rplE (Large ribosomal subunit protein uL5), Staphylococcus aureus

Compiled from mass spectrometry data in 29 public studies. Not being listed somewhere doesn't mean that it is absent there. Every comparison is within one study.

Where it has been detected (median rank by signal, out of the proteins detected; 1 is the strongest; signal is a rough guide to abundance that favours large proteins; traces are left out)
  cultured cells — no. 44 of 1300 (22 studies, middle half 12 to 58)

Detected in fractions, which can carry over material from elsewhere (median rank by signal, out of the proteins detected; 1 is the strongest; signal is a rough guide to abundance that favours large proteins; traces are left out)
  cultured cells, insoluble fraction — no. 34 of 600 (1 study)
  cultured cells, cytoplasm — no. 56 of 730 (1 study)
  cultured cells, cell surface — no. 73 of 560 (3 studies, 20 to 90)
  cultured cells, culture medium — no. 84 of 590 (3 studies, 65 to 120)

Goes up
  nanopillar surface NW-850-5 vs smooth titanium control surface — Staphylococcus aureus Newman cells recovered from titanium discs after 24 h — 2-fold (n=3)
  monensin-resistant mutant 2 vs susceptible parent strain — Staphylococcus aureus USA300 JE2 strains grown in Mueller-Hinton broth — 1.3-fold (n=2)
  monensin-resistant mutant 4 vs susceptible parent strain — Staphylococcus aureus USA300 JE2 strains grown in Mueller-Hinton broth — 1.4-fold (n=2)

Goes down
  A549 cell infection environment vs TSB medium — ciprofloxacin-resistant Staphylococcus aureus (strain NCTC 8325 background) — 1.5-fold (n=3)
  16 h vs 3 h of growth — secreted proteins from Staphylococcus aureus USA300 LAC cultures grown in TSB — 1.8-fold (n=4)
  cefazolin (16 µg/mL) vs untreated — Staphylococcus aureus USA300 JE2 cultures in BHI broth — 2.2-fold (n=3)
  growth on bovine serum vs growth on BHI — Staphylococcus aureus JE2 (MRSA) cultures grown on agar — 2.1-fold (n=5)
  growth in milk vs growth on BHI — Staphylococcus aureus JE2 (MRSA) cultures grown on agar — 1.6-fold (n=5)

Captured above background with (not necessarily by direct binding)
  probe Cl-PM-P1 10 µM vs DMSO — probe-labelled Staphylococcus aureus USA300 cells, avidin pull-down — 2.9-fold (n=4)

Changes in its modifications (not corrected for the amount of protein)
  S23 phosphorylation (Q2FW18): stp deletion vs wild type — Staphylococcus aureus cultures exposed to acidic DMEM — 1.7-fold higher (n=4)